# At3g18295, (thale cress) hypothetical protein in Arabidopsis thaliana

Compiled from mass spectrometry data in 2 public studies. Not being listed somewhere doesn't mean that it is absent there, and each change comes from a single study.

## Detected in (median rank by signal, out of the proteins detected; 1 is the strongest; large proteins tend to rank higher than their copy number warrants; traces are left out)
- whole plant  #4000 of 8500 (2 studies, 3500 to 4400)

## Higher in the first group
- Arabidopsis thaliana plants; carbon starvation vs control with carbon, in atg7 knockout: 1.8x (n=4)

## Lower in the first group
- Arabidopsis thaliana plants; nitrogen starvation vs control with nitrogen, in atg8 nine-gene mutant: 2.6x (n=4)